## Escherichia coli fabF (3-oxoacyl-[acyl-carrier-protein] synthase 2) [P0AAI5]

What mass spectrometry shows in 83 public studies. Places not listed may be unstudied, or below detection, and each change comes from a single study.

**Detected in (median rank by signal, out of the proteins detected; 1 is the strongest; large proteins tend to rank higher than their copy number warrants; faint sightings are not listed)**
- adhered cells; #150 of 1000 (1 study)
- cultured cells (Escherichia coli with Escherichia virus T7); #270 of 2700 (1 study)
- cultured cells (Escherichia coli with Piromyces finnis); #220 of 1600 (1 study)
- cultured cells (Escherichia coli with Escherichia phage hildybeyeler); #280 of 2400 (1 study)
- biofilm; #290 of 2100 (2 studies, 250 to 340)
- cultured cells; #260 of 1600 (69 studies, middle half 180 to 380)
- cultured cells (Escherichia coli with Eggerthella lenta); #290 of 1300 (1 study)
- SNU-C5 cells (Homo sapiens with Escherichia coli); #5600 of 9100 (1 study)

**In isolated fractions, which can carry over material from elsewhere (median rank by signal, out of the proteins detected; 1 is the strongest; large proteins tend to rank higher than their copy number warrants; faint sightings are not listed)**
- cultured cells, 20S particles; #120 of 1100 (1 study)
- cultured cells, extracellular vesicles; #97 of 750 (1 study)
- cultured cells, 40S particles; #160 of 1000 (1 study)
- cultured cells, ribosomes; #150 of 660 (1 study)
- culture medium (Escherichia phage lambda with Escherichia coli); #240 of 1500 (1 study)
- cultured cells, soluble fraction; #300 of 2100 (1 study)
- cultured cells, 30S ribosomal particles; #220 of 1000 (1 study)
- cultured cells, insoluble fraction; #350 of 1900 (3 studies, 290 to 620)

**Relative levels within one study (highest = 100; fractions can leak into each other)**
- fractions of cultured cells: Tris-soluble fraction 100

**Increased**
- 90 min outgrowth vs stationary phase (0 min), in Escherichia coli K-12 cells growing in LB: 2.7× (n=2)
- evolved K4Me2 vs K4e parental strain, during mevalonate production, in engineered formatotrophic Escherichia coli K4 strains carrying the mevalonate pathway plasmid: 1.5× (n=4)
- glucose plus casamino acids vs glucose only, wild type, in Escherichia coli BW25113 cells grown in M9 minimal medium: 1.5× (n=3)
- glucose plus casamino acids vs glucose only, argR deletion, in Escherichia coli BW25113 cells grown in M9 minimal medium: 1.7× (n=3)
- glucose plus casamino acids vs glucose only, strain LY177, in Escherichia coli cells grown in M9 minimal medium: 1.9× (n=3)

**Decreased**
- early stationary phase vs exponential phase, in OOPS interphase (protein-RNA adducts) from UV-cross-linked Escherichia coli K-12 DH5α cells grown in M9LB medium: 1.3× (n=3)
- sdsR deletion vs wild type, in Escherichia coli K-12 MG1655 cells grown in Gutnick minimal medium and nitrogen-starved for 24 h: 1.5× (n=3)

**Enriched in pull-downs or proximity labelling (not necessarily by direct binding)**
- probe 1 (100 µM) vs DMSO, in Escherichia coli cultures labelled with lipoic acid probe and enriched on avidin beads: 4.3× (n=4)
- phosphohistidine analog probe pull-down vs methyl control probe pull-down, in photoaffinity probe streptavidin pull-downs from Escherichia coli K-12 lysate: 2.2× (n=3)

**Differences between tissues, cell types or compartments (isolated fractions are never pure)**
- Tris/Triton X-100-soluble fraction vs Tris-soluble fraction, in Escherichia coli K-12 MG1655 cells grown in LB to early stationary phase: quantified only in Tris-soluble (n=3)
- outer membrane vesicles vs parent whole bacteria, in Escherichia coli cultured cells: 2.8× higher (n=3)